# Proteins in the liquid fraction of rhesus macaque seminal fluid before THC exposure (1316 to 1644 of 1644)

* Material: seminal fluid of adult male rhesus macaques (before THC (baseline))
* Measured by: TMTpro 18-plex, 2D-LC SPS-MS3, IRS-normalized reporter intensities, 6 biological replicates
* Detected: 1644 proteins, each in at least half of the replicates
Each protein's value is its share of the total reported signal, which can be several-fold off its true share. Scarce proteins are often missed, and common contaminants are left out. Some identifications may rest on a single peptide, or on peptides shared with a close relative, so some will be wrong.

| Rank | Gene | Protein | Share (ppm) | Seen in |
| --- | --- | --- | --- | --- |
| 1316 | MAPK1 | Mitogen-activated protein kinase | 5.4 | 6/6 |
| 1317 | CDCP1 | CUB domain containing protein 1 | 5.4 | 6/6 |
| 1318 | PRSS58 | Serine protease 58 | 5.4 | 6/6 |
| 1319 | RAB10 | Ras-related protein Rab-10 | 5.4 | 6/6 |
| 1320 | TUBB6 | Tubulin beta chain | 5.4 | 6/6 |
| 1321 | UFM1 | Ubiquitin-fold modifier 1 | 5.4 | 6/6 |
| 1322 | MRC1 | Mannose receptor C-type 1 | 5.3 | 6/6 |
| 1323 | PKHD1 | PKHD1 ciliary IPT domain containing fibrocystin/polyductin | 5.3 | 6/6 |
| 1324 | UBR4 | Ubiquitin protein ligase E3 component n-recognin 4 | 5.3 | 6/6 |
| 1325 | EEF1B2 | Elongation factor 1-beta | 5.3 | 6/6 |
| 1326 | STOM | Erythrocyte band 7 integral membrane protein isoform a | 5.3 | 3/6 |
| 1327 | ACOT4 | Uncharacterized protein | 5.2 | 6/6 |
| 1328 | A0A5F7ZCL0 | Ig-like domain-containing protein | 5.2 | 6/6 |
| 1329 | FZD8 | Frizzled class receptor 8 | 5.2 | 6/6 |
| 1330 | H1-5 | Histone H1a | 5.2 | 3/6 |
| 1331 | PPP4C | Serine/threonine-protein phosphatase | 5.1 | 3/6 |
| 1332 | PTGES3 | Prostaglandin E synthase 3 | 5.1 | 3/6 |
| 1333 | DNAH5 | Dynein axonemal heavy chain 5 | 5 | 3/6 |
| 1334 | HIBCH | 3-hydroxyisobutyryl-CoA hydrolase, mitochondrial | 5 | 3/6 |
| 1335 | RPS3 | 40S ribosomal protein S3 | 5 | 6/6 |
| 1336 | F7HB63 | SRCR domain-containing protein | 5 | 6/6 |
| 1337 | IGHV7-4-1 | Ig-like domain-containing protein | 5 | 3/6 |
| 1338 | SERINC2 | Serine incorporator 2 | 4.9 | 6/6 |
| 1339 | HNMT | Histamine N-methyltransferase | 4.9 | 6/6 |
| 1340 | CCDC80 | Coiled-coil domain containing 80 | 4.9 | 6/6 |
| 1341 | RUVBL1 | RuvB-like helicase | 4.9 | 3/6 |
| 1342 | ASPH | Aspartate beta-hydroxylase | 4.9 | 6/6 |
| 1343 | PRSS47 | Peptidase S1 domain-containing protein | 4.8 | 6/6 |
| 1344 | A0A5F7ZY74 | ACB domain-containing protein | 4.8 | 6/6 |
| 1345 | IGHV7-81 | Immunoglobulin heavy variable 7-81 (non-functional) | 4.8 | 6/6 |
| 1346 | DYNC1H1 | Dynein cytoplasmic 1 heavy chain 1 | 4.8 | 6/6 |
| 1347 | PSME2 | Proteasome activator subunit 2 | 4.7 | 6/6 |
| 1348 | CAMK4 | Calcium/calmodulin dependent protein kinase IV | 4.7 | 6/6 |
| 1349 | AP2B1 | AP complex subunit beta | 4.7 | 3/6 |
| 1350 | IGSF8 | Immunoglobulin superfamily member 8 | 4.7 | 6/6 |
| 1351 | ACACA | Acetyl-CoA carboxylase 1 | 4.7 | 6/6 |
| 1352 | NAPA | NSF attachment protein alpha | 4.7 | 6/6 |
| 1353 | AHNAK | AHNAK nucleoprotein | 4.7 | 6/6 |
| 1354 | MTHFD1 | C-1-tetrahydrofolate synthase, cytoplasmic | 4.7 | 6/6 |
| 1355 | NEDD4 | HECT-type E3 ubiquitin transferase | 4.7 | 3/6 |
| 1356 | PTPRM | Protein-tyrosine-phosphatase | 4.7 | 6/6 |
| 1357 | ACE2 | Angiotensin-converting enzyme | 4.7 | 6/6 |
| 1358 | COASY | Coenzyme A synthase | 4.6 | 6/6 |
| 1359 | LOC713189 | EF-hand domain-containing protein | 4.6 | 6/6 |
| 1360 | PDCD5 | Programmed cell death protein 5 | 4.6 | 3/6 |
| 1361 | RO60 | TROVE domain-containing protein | 4.5 | 6/6 |
| 1362 | CUL2 | Cullin 2 | 4.5 | 6/6 |
| 1363 | STX2 | Syntaxin 2 | 4.5 | 6/6 |
| 1364 | PABPC1 | Polyadenylate-binding protein | 4.5 | 3/6 |
| 1365 | PPL | Periplakin | 4.5 | 3/6 |
| 1366 | OGFOD3 | PKHD domain-containing transmembrane protein C17orf101 isoform 1 | 4.5 | 6/6 |
| 1367 | PSME1 | Proteasome activator complex subunit 1 isoform 1 | 4.5 | 6/6 |
| 1368 | TSPAN8 | Tetraspanin 8 | 4.5 | 6/6 |
| 1369 | B4GALT4 | Beta-1,4-galactosyltransferase 4 | 4.4 | 3/6 |
| 1370 | ATP6V1B2 | Vacuolar proton pump subunit B | 4.4 | 6/6 |
| 1371 | PCBP1 | Poly(RC)-binding protein 1 | 4.4 | 6/6 |
| 1372 | A0A5F8A012 | 40S ribosomal protein S20 | 4.4 | 3/6 |
| 1373 | PRTG | Protogenin | 4.4 | 6/6 |
| 1374 | HERC4 | Putative E3 ubiquitin-protein ligase HERC4 isoform a | 4.4 | 6/6 |
| 1375 | TMED4 | Endoplasmic reticulum stress-response protein 25 | 4.4 | 6/6 |
| 1376 | NXPE3 | Neurexophilin and PC-esterase domain family member 3 | 4.4 | 3/6 |
| 1377 | DTD1 | D-aminoacyl-tRNA deacylase | 4.3 | 6/6 |
| 1378 | XYLT1 | Peptide O-xylosyltransferase 1 | 4.3 | 6/6 |
| 1379 | TSSK4 | Testis specific serine kinase 4 | 4.3 | 6/6 |
| 1380 | GYG1 | Glycogenin 1 | 4.2 | 3/6 |
| 1381 | ERP44 | Endoplasmic reticulum protein 44 | 4.2 | 3/6 |
| 1382 | PRSS48 | Serine protease 48 | 4.2 | 6/6 |
| 1383 | GARS1 | Diadenosine tetraphosphate synthetase | 4.2 | 6/6 |
| 1384 | ARPC1B | Uncharacterized protein | 4.1 | 6/6 |
| 1385 | CYLC2 | Cylicin 2 | 4.1 | 3/6 |
| 1386 | A0A5F8AFC4 | Ig-like domain-containing protein | 4.1 | 6/6 |
| 1387 | RPL5 | 60S ribosomal protein L5 | 4.1 | 3/6 |
| 1388 | BROX | BRO1 domain- and CAAX motif-containing protein | 4.1 | 6/6 |
| 1389 | PDE10A | Phosphodiesterase | 4.1 | 3/6 |
| 1390 | A0A5F8AL51 | Ig-like domain-containing protein | 4.1 | 3/6 |
| 1391 | NMRAL1 | NmrA like redox sensor 1 | 4.1 | 6/6 |
| 1392 | BMP3 | Bone morphogenetic protein 3 | 4 | 6/6 |
| 1393 | OSBP | Oxysterol-binding protein | 4 | 6/6 |
| 1394 | SLIT1 | Slit guidance ligand 1 | 4 | 3/6 |
| 1395 | DNASE1L2 | Deoxyribonuclease | 4 | 6/6 |
| 1396 | SHMT1 | Serine hydroxymethyltransferase | 3.9 | 6/6 |
| 1397 | CDC34 | Ubiquitin-conjugating enzyme E2 R1 | 3.9 | 6/6 |
| 1398 | LOC711939 | Contactin-associated protein-like 3 | 3.9 | 3/6 |
| 1399 | FAT2 | FAT atypical cadherin 2 | 3.9 | 3/6 |
| 1400 | ADA | Adenosine aminohydrolase | 3.9 | 3/6 |
| 1401 | PPM1B | Protein-serine/threonine phosphatase | 3.8 | 3/6 |
| 1402 | LAMB2 | Laminin subunit beta-2 | 3.8 | 6/6 |
| 1403 | PPP1CB | Serine/threonine-protein phosphatase | 3.8 | 3/6 |
| 1404 | RAB4A | Ras-related protein Rab-4 | 3.8 | 6/6 |
| 1405 | MYH11 | Myosin heavy chain 11 | 3.8 | 3/6 |
| 1406 | SLAMF1 | Signaling lymphocytic activation molecule family member 1 | 3.8 | 3/6 |
| 1407 | SLC44A1 | Choline transporter-like protein | 3.7 | 6/6 |
| 1408 | TBC1D24 | TBC1 domain family member 24 | 3.7 | 3/6 |
| 1409 | CADM4 | Cell adhesion molecule 4 | 3.7 | 3/6 |
| 1410 | AHSA1 | Activator of 90 kDa heat shock protein ATPase homolog 1 | 3.7 | 6/6 |
| 1411 | PLSCR4 | Phospholipid scramblase | 3.7 | 3/6 |
| 1412 | ADAM22 | ADAM metallopeptidase domain 22 | 3.7 | 6/6 |
| 1413 | GET4 | Guided entry of tail-anchored proteins factor 4 | 3.6 | 3/6 |
| 1414 | MIX23 | Coiled-coil domain-containing protein 58 | 3.6 | 3/6 |
| 1415 | H6PD | Hexose-6-phosphate dehydrogenase/glucose 1-dehydrogenase | 3.6 | 6/6 |
| 1416 | EPHX2 | Epoxide hydrolase 2 | 3.6 | 6/6 |
| 1417 | RAB11FIP1 | Uncharacterized protein | 3.6 | 6/6 |
| 1418 | GMPPB | Mannose-1-phosphate guanylyltransferase | 3.6 | 6/6 |
| 1419 | UMOD | Uromodulin | 3.6 | 3/6 |
| 1420 | RAB18 | Ras-related protein Rab-18 | 3.6 | 3/6 |
| 1421 | MMRN2 | Multimerin 2 | 3.5 | 3/6 |
| 1422 | NGLY1 | N-glycanase 1 | 3.5 | 6/6 |
| 1423 | GFPT1 | Glutamine--fructose-6-phosphate transaminase (isomerizing) | 3.5 | 6/6 |
| 1424 | MROH1 | Maestro heat like repeat family member 1 | 3.5 | 6/6 |
| 1425 | B3GNT2 | Hexosyltransferase | 3.5 | 3/6 |
| 1426 | PLAA | Phospholipase A-2-activating protein | 3.5 | 3/6 |
| 1427 | BCAM | Basal cell adhesion molecule isoform 1 | 3.5 | 6/6 |
| 1428 | CSNK2A1 | Non-specific serine/threonine protein kinase | 3.4 | 6/6 |
| 1429 | ARPC3 | Actin-related protein 2/3 complex subunit 3 | 3.4 | 6/6 |
| 1430 | PGC | Gastricsin | 3.4 | 6/6 |
| 1431 | AP2M1 | AP-2 complex subunit mu | 3.4 | 6/6 |
| 1432 | NAPRT | Nicotinate phosphoribosyltransferase | 3.3 | 3/6 |
| 1433 | RABGGTA | Geranylgeranyl transferase type-2 subunit alpha | 3.3 | 3/6 |
| 1434 | PDXK | Pyridoxal kinase | 3.3 | 3/6 |
| 1435 | ART4 | NAD(P)(+)--arginine ADP-ribosyltransferase | 3.3 | 3/6 |
| 1436 | FARSB | Phenylalanyl-tRNA synthetase beta subunit | 3.3 | 3/6 |
| 1437 | MAMU-DRA | Ig-like domain-containing protein | 3.3 | 3/6 |
| 1438 | GNAQ | Guanine nucleotide-binding protein G(Q) subunit alpha | 3.3 | 6/6 |
| 1439 | UBTD2 | Ubiquitin domain-containing protein 2 | 3.3 | 6/6 |
| 1440 | PAFAH1B3 | Platelet-activating factor acetylhydrolase IB subunit gamma | 3.2 | 6/6 |
| 1441 | LOC114679594 | Disintegrin and metalloproteinase domain-containing protein 20-like | 3.2 | 6/6 |
| 1442 | UNC5B | Netrin receptor UNC5 | 3.2 | 6/6 |
| 1443 | RAB13 | Uncharacterized protein | 3.2 | 3/6 |
| 1444 | A0A5F8A8V4 | C1q domain-containing protein | 3.1 | 3/6 |
| 1445 | ZC2HC1B | Uncharacterized protein | 3.1 | 3/6 |
| 1446 | HIST1H2BO | Histone H2B | 3.1 | 3/6 |
| 1447 | YKT6 | Synaptobrevin homolog YKT6 | 3.1 | 3/6 |
| 1448 | LOXL1 | Lysyl oxidase homolog | 3.1 | 3/6 |
| 1449 | LAMC2 | Laminin subunit gamma 2 | 3.1 | 6/6 |
| 1450 | A0A5F7ZAS6 | Ig-like domain-containing protein | 3.1 | 3/6 |
| 1451 | F7H150 | Ig-like domain-containing protein | 3 | 3/6 |
| 1452 | PPM1L | Protein phosphatase 1L | 3 | 6/6 |
| 1453 | QSOX2 | Sulfhydryl oxidase | 3 | 6/6 |
| 1454 | IGBP1 | Uncharacterized protein | 3 | 3/6 |
| 1455 | DOP1B | DOP1 leucine zipper like protein B | 3 | 6/6 |
| 1456 | SLC28A3 | Sodium/nucleoside cotransporter | 3 | 3/6 |
| 1457 | B4GALT3 | Beta-1,4-galactosyltransferase 3 | 3 | 3/6 |
| 1458 | BLVRA | Biliverdin reductase A | 3 | 6/6 |
| 1459 | CSNK1A1 | Casein kinase 1 alpha 1 | 3 | 6/6 |
| 1460 | NRBP1 | Nuclear receptor binding protein 1 | 3 | 6/6 |
| 1461 | EFCAB1 | EF-hand calcium-binding domain-containing protein 1 | 2.9 | 3/6 |
| 1462 | FURIN | Furin | 2.9 | 6/6 |
| 1463 | IL1A | Interleukin-1 | 2.9 | 3/6 |
| 1464 | RAP1GDS1 | Rap1 GTPase-GDP dissociation stimulator 1 | 2.9 | 6/6 |
| 1465 | PAK2 | Non-specific serine/threonine protein kinase | 2.8 | 3/6 |
| 1466 | CD109 | CD109 molecule | 2.8 | 3/6 |
| 1467 | ACP1 | Low molecular weight cytosolic acid phosphatase | 2.8 | 6/6 |
| 1468 | PPP1R2 | Protein phosphatase inhibitor 2 | 2.8 | 3/6 |
| 1469 | CD163 | CD163 molecule | 2.7 | 3/6 |
| 1470 | SMARCA2 | SWI/SNF related, matrix associated, actin dependent regulator of chromatin, subfamily a, member 2 | 2.7 | 3/6 |
| 1471 | A0A5F8A587 | Ig-like domain-containing protein | 2.7 | 3/6 |
| 1472 | FKBP3 | Peptidylprolyl isomerase | 2.7 | 6/6 |
| 1473 | STX7 | Syntaxin-7 | 2.7 | 6/6 |
| 1474 | HRAS | GTPase HRas isoform 1 | 2.7 | 3/6 |
| 1475 | A0A5F7ZIA8 | Ig-like domain-containing protein | 2.6 | 6/6 |
| 1476 | LOC711440 | Aldo_ket_red domain-containing protein | 2.6 | 6/6 |
| 1477 | A0A1D5Q4U0 | Ig-like domain-containing protein | 2.6 | 3/6 |
| 1478 | PPCS | Phosphopantothenoylcysteine synthetase | 2.6 | 6/6 |
| 1479 | A0A5F8AN16 | Ig-like domain-containing protein | 2.6 | 6/6 |
| 1480 | GINM1 | Glycoprotein integral membrane 1 | 2.6 | 6/6 |
| 1481 | CMTM1 | CKLF like MARVEL transmembrane domain containing 1 | 2.6 | 3/6 |
| 1482 | XRCC5 | X-ray repair cross-complementing protein 5 | 2.6 | 3/6 |
| 1483 | LONRF3 | LON peptidase N-terminal domain and ring finger 3 | 2.6 | 3/6 |
| 1484 | CAPN2 | Calcium-activated neutral proteinase 2 | 2.6 | 6/6 |
| 1485 | CORO1B | Coronin | 2.6 | 6/6 |
| 1486 | HSPA9 | 75 kDa glucose-regulated protein | 2.6 | 3/6 |
| 1487 | LOC716147 | LRRC37A/B like protein 1 C-terminal domain-containing protein | 2.5 | 6/6 |
| 1488 | CARS1 | Cysteinyl-tRNA synthetase | 2.5 | 3/6 |
| 1489 | SERPINB9 | Serpin family B member 9 | 2.5 | 6/6 |
| 1490 | LYN | Tyrosine-protein kinase | 2.5 | 3/6 |
| 1491 | COX6B1 | Cytochrome c oxidase subunit 6B1 | 2.5 | 3/6 |
| 1492 | DSC2 | Desmocollin 2 | 2.5 | 6/6 |
| 1493 | NDRG3 | N-myc downstream-regulated gene 3 protein | 2.5 | 3/6 |
| 1494 | SNED1 | Sushi, nidogen and EGF like domains 1 | 2.5 | 6/6 |
| 1495 | CPTP | Ceramide-1-phosphate transfer protein | 2.5 | 3/6 |
| 1496 | TMEM219 | Transmembrane protein 219 | 2.4 | 6/6 |
| 1497 | RELCH | RAB11 binding and LisH domain, coiled-coil and HEAT repeat containing | 2.4 | 6/6 |
| 1498 | ARFGEF1 | ADP ribosylation factor guanine nucleotide exchange factor 1 | 2.4 | 3/6 |
| 1499 | AHI1 | Abelson helper integration site 1 | 2.4 | 3/6 |
| 1500 | FLNA | Filamin A | 2.4 | 3/6 |
| 1501 | NPL | N-acetylneuraminate pyruvate lyase | 2.4 | 6/6 |
| 1502 | A0A5F7ZGP1 | RNA-directed DNA polymerase | 2.4 | 3/6 |
| 1503 | OTUB2 | Ubiquitinyl hydrolase 1 | 2.4 | 6/6 |
| 1504 | TMPRSS13 | Transmembrane serine protease 13 | 2.3 | 3/6 |
| 1505 | IGKV1-5 | Ig-like domain-containing protein | 2.3 | 3/6 |
| 1506 | STEAP4 | STEAP4 metalloreductase | 2.3 | 6/6 |
| 1507 | QRICH2 | Glutamine rich 2 | 2.3 | 3/6 |
| 1508 | CNTNAP5 | Contactin associated protein family member 5 | 2.3 | 3/6 |
| 1509 | RAB4B | Ras-related protein Rab-4 | 2.3 | 3/6 |
| 1510 | AARS1 | Alanine--tRNA ligase | 2.2 | 3/6 |
| 1511 | PPT2 | Uncharacterized protein | 2.2 | 6/6 |
| 1512 | L1CAM | Uncharacterized protein | 2.2 | 6/6 |
| 1513 | TMEM30A | Cell cycle control protein | 2.2 | 3/6 |
| 1514 | GGPS1 | Geranylgeranyl pyrophosphate synthase | 2.2 | 6/6 |
| 1515 | USP11 | Ubiquitinyl hydrolase 1 | 2.2 | 3/6 |
| 1516 | TFG | Protein TFG isoform 1 | 2.2 | 3/6 |
| 1517 | RSU1 | Ras suppressor protein 1 | 2.1 | 3/6 |
| 1518 | DDAH2 | Dimethylargininase | 2.1 | 3/6 |
| 1519 | OPLAH | 5-oxoprolinase, ATP-hydrolysing | 2.1 | 3/6 |
| 1520 | LOC699342 | COP9 signalosome complex subunit 2 | 2.1 | 3/6 |
| 1521 | ITPA | Uncharacterized protein | 2.1 | 3/6 |
| 1522 | KPNA4 | Importin subunit alpha | 2.1 | 6/6 |
| 1523 | PTBP1 | Polypyrimidine tract-binding protein 1 | 2.1 | 6/6 |
| 1524 | PPP6R2 | Protein phosphatase 6 regulatory subunit 2 | 2.1 | 6/6 |
| 1525 | COL3A1 | Collagen alpha-1(III) chain preproprotein | 2.1 | 3/6 |
| 1526 | PTPRB | Protein-tyrosine-phosphatase | 2.1 | 3/6 |
| 1527 | DCTN4 | Dynactin subunit 4 | 2.1 | 3/6 |
| 1528 | POFUT2 | GDP-fucose protein O-fucosyltransferase 2 | 2.1 | 3/6 |
| 1529 | IST1 | IST1 homolog | 2.1 | 3/6 |
| 1530 | ECPAS | Ecm29 proteasome adaptor and scaffold | 2 | 6/6 |
| 1531 | LXN | Latexin | 2 | 3/6 |
| 1532 | F7HT04 | RRM domain-containing protein | 2 | 6/6 |
| 1533 | NCL | Nucleolin | 2 | 3/6 |
| 1534 | SLCO6A1 | Solute carrier organic anion transporter family member | 2 | 6/6 |
| 1535 | VTA1 | Vacuolar protein sorting-associated protein VTA1 homolog | 2 | 3/6 |
| 1536 | TRIM29 | Tripartite motif containing 29 | 2 | 3/6 |
| 1537 | RP2 | Protein XRP2 | 2 | 3/6 |
| 1538 | MAMU-E | Ig-like domain-containing protein | 2 | 6/6 |
| 1539 | CST2 | Cystatin domain-containing protein | 2 | 3/6 |
| 1540 | TMEM132A | Uncharacterized protein | 1.9 | 3/6 |
| 1541 | A0A5F7ZTH7 | Tropomyosin alpha-3 chain | 1.9 | 3/6 |
| 1542 | ISYNA1 | Inositol-3-phosphate synthase 1 | 1.9 | 6/6 |
| 1543 | ITLN1 | Fibrinogen C-terminal domain-containing protein | 1.9 | 6/6 |
| 1544 | COPB1 | Coatomer subunit beta | 1.9 | 3/6 |
| 1545 | POF1B | POF1B actin binding protein | 1.9 | 3/6 |
| 1546 | REXO2 | Oligoribonuclease, mitochondrial | 1.9 | 3/6 |
| 1547 | RAB25 | RAB25, member RAS oncogene family | 1.8 | 3/6 |
| 1548 | PLSCR2 | Phospholipid scramblase | 1.8 | 6/6 |
| 1549 | ASPA | Uncharacterized protein | 1.8 | 6/6 |
| 1550 | HEBP2 | Heme binding protein 2 | 1.8 | 6/6 |
| 1551 | ACADM | Medium-chain specific acyl-CoA dehydrogenase, mitochondrial | 1.7 | 6/6 |
| 1552 | HPCAL1 | Hippocalcin like 1 | 1.7 | 3/6 |
| 1553 | CHORDC1 | Uncharacterized protein | 1.7 | 3/6 |
| 1554 | ECE1 | Endothelin-converting enzyme 1 | 1.7 | 3/6 |
| 1555 | RMDN3 | Regulator of microtubule dynamics 3 | 1.7 | 3/6 |
| 1556 | APEH | Acyl-peptide hydrolase | 1.7 | 3/6 |
| 1557 | PPP6R1 | Protein phosphatase 6 regulatory subunit 1 | 1.7 | 6/6 |
| 1558 | ARRB1 | Arrestin beta 1 | 1.7 | 3/6 |
| 1559 | STK39 | Non-specific serine/threonine protein kinase | 1.7 | 3/6 |
| 1560 | CETP | Cholesteryl ester transfer protein | 1.7 | 6/6 |
| 1561 | EPRS1 | Glutamyl-prolyl-tRNA synthetase 1 | 1.7 | 3/6 |
| 1562 | ROPN1 | Uncharacterized protein | 1.7 | 3/6 |
| 1563 | STC1 | Stanniocalcin 1 | 1.6 | 6/6 |
| 1564 | FUOM | Fucose mutarotase | 1.6 | 6/6 |
| 1565 | ADGRL1 | Adhesion G protein-coupled receptor L1 | 1.6 | 6/6 |
| 1566 | CKB | Creatine kinase | 1.6 | 3/6 |
| 1567 | PIP4K2C | Phosphatidylinositol-5-phosphate 4-kinase type-2 gamma | 1.6 | 6/6 |
| 1568 | A0A5F7ZCW9 | Ig-like domain-containing protein | 1.5 | 3/6 |
| 1569 | TUBB2B | Tubulin beta chain | 1.5 | 3/6 |
| 1570 | GDPD2 | Glycerophosphodiester phosphodiesterase domain containing 2 | 1.5 | 6/6 |
| 1571 | RARRES1 | Retinoic acid receptor responder 1 | 1.5 | 3/6 |
| 1572 | MYO3B | Myosin IIIB | 1.4 | 3/6 |
| 1573 | ENPP1 | Ectonucleotide pyrophosphatase/phosphodiesterase 1 | 1.4 | 3/6 |
| 1574 | HSPBP1 | Fes1 domain-containing protein | 1.4 | 3/6 |
| 1575 | VASN | Uncharacterized protein | 1.4 | 6/6 |
| 1576 | CTPS1 | CTP synthase | 1.4 | 3/6 |
| 1577 | PPP4R1 | WRNPLPNID domain-containing protein | 1.4 | 6/6 |
| 1578 | A0A1D5QP04 | Uncharacterized protein | 1.4 | 3/6 |
| 1579 | GPD1L | Glycerol-3-phosphate dehydrogenase | 1.4 | 3/6 |
| 1580 | GPNMB | Glycoprotein nmb | 1.4 | 6/6 |
| 1581 | ESPN | WH2 domain-containing protein | 1.3 | 3/6 |
| 1582 | LOC699388 | Enolase-phosphatase E1 | 1.3 | 6/6 |
| 1583 | ATP5F1A | ATP synthase subunit alpha | 1.3 | 3/6 |
| 1584 | FAM125A | ESCRT-I complex subunit MVB12A | 1.3 | 3/6 |
| 1585 | LOC711820 | Amine oxidase | 1.3 | 6/6 |
| 1586 | NRAS | small monomeric GTPase | 1.3 | 3/6 |
| 1587 | CRABP2 | Cellular retinoic acid-binding protein 2 | 1.3 | 3/6 |
| 1588 | FAM151B | Family with sequence similarity 151 member B | 1.2 | 3/6 |
| 1589 | MAT2B | Methionine adenosyltransferase 2 subunit beta | 1.1 | 3/6 |
| 1590 | TRPM7 | Transient receptor potential cation channel subfamily M member 7 | 1.1 | 6/6 |
| 1591 | PPP3CA | Serine/threonine-protein phosphatase | 1.1 | 3/6 |
| 1592 | ROPN1B | Uncharacterized protein | 1.1 | 3/6 |
| 1593 | ATP6V1H | V-type proton ATPase subunit H | 1 | 6/6 |
| 1594 | F7HD93 | SRCR domain-containing protein | 1 | 3/6 |
| 1595 | PYGL | Alpha-1,4 glucan phosphorylase | 0.98 | 3/6 |
| 1596 | FGFR1 | Fibroblast growth factor receptor | 0.98 | 3/6 |
| 1597 | FAS | Tumor necrosis factor receptor superfamily member 6 | 0.97 | 6/6 |
| 1598 | GNAI3 | G protein subunit alpha i3 | 0.91 | 6/6 |
| 1599 | MT2A | Uncharacterized protein | 0.91 | 6/6 |
| 1600 | SDC4 | Syndecan | 0.9 | 3/6 |
| 1601 | ARCN1 | Coatomer subunit delta | 0.88 | 3/6 |
| 1602 | KIAA0586 | KIAA0586 | 0.88 | 3/6 |
| 1603 | SMARCAL1 | HepA-related protein | 0.86 | 3/6 |
| 1604 | SH3GL3 | SH3 domain containing GRB2 like 3, endophilin A3 | 0.83 | 6/6 |
| 1605 | SEMA3B | Semaphorin 3B | 0.8 | 3/6 |
| 1606 | CEACAM1 | Uncharacterized protein | 0.79 | 6/6 |
| 1607 | A0A5F7ZPE0 | Ig-like domain-containing protein | 0.79 | 3/6 |
| 1608 | ALDH1A2 | Aldehyde dehydrogenase 1 family member A2 | 0.78 | 3/6 |
| 1609 | NAP1L4 | Uncharacterized protein | 0.77 | 3/6 |
| 1610 | AP1M1 | Adaptor related protein complex 1 subunit mu 1 | 0.77 | 3/6 |
| 1611 | NUDT3 | Nudix hydrolase 3 | 0.76 | 3/6 |
| 1612 | C16H17orf58 | UPF0450 protein C17orf58 isoform a | 0.76 | 3/6 |
| 1613 | EPN1 | Epsin 1 | 0.75 | 3/6 |
| 1614 | IGHV3OR16-10 | Immunoglobulin heavy variable 3/OR16-10 (non-functional) | 0.71 | 3/6 |
| 1615 | ACADS | Acyl-CoA dehydrogenase short chain | 0.68 | 3/6 |
| 1616 | RPS8 | 40S ribosomal protein S8 | 0.68 | 3/6 |
| 1617 | LAMA4 | Laminin subunit alpha 4 | 0.67 | 3/6 |
| 1618 | PKP1 | Plakophilin 1 | 0.67 | 3/6 |
| 1619 | CUL4A | Cullin 4A | 0.66 | 3/6 |
| 1620 | TMED9 | Transmembrane emp24 domain-containing protein 9 | 0.66 | 3/6 |
| 1621 | NAGPA | N-acetylglucosamine-1-phosphodiester alpha-N-acetylglucosaminidase | 0.65 | 3/6 |
| 1622 | TUBA4A | Tubulin alpha chain | 0.62 | 3/6 |
| 1623 | C1S | Complement C1s | 0.61 | 3/6 |
| 1624 | KCTD12 | BTB/POZ domain-containing protein KCTD12 | 0.59 | 3/6 |
| 1625 | SERPINB7 | Megsin | 0.58 | 3/6 |
| 1626 | PCBP2 | Uncharacterized protein | 0.57 | 3/6 |
| 1627 | ITGB1 | Integrin beta | 0.56 | 3/6 |
| 1628 | TTLL12 | Tubulin tyrosine ligase like 12 | 0.56 | 3/6 |
| 1629 | RAB6A | Uncharacterized protein | 0.55 | 3/6 |
| 1630 | INPP1 | Inositol polyphosphate-1-phosphatase | 0.53 | 3/6 |
| 1631 | MERTK | Receptor protein-tyrosine kinase | 0.52 | 3/6 |
| 1632 | PLS1 | Uncharacterized protein | 0.51 | 3/6 |
| 1633 | SEL1L | SEL1L adaptor subunit of ERAD E3 ubiquitin ligase | 0.51 | 3/6 |
| 1634 | KDM2A | Lysine demethylase 2A | 0.5 | 3/6 |
| 1635 | EVPL | Envoplakin | 0.47 | 3/6 |
| 1636 | UBE2K | E2 ubiquitin-conjugating enzyme | 0.44 | 6/6 |
| 1637 | CSNK1G1 | Non-specific serine/threonine protein kinase | 0.43 | 3/6 |
| 1638 | GBE1 | 1,4-alpha-glucan branching enzyme | 0.42 | 3/6 |
| 1639 | DBNL | Uncharacterized protein | 0.39 | 3/6 |
| 1640 | GDF7 | TGF_BETA_2 domain-containing protein | 0.33 | 3/6 |
| 1641 | UBE3A | Ubiquitin-protein ligase E3A | 0.25 | 3/6 |
| 1642 | LECT2 | Leukocyte cell derived chemotaxin 2 | 0.04 | 3/6 |
| 1643 | TOM1 | Target of myb1 membrane trafficking protein | 0.035 | 3/6 |
| 1644 | A0A5F8AGU7 | Ig-like domain-containing protein | 0.025 | 3/6 |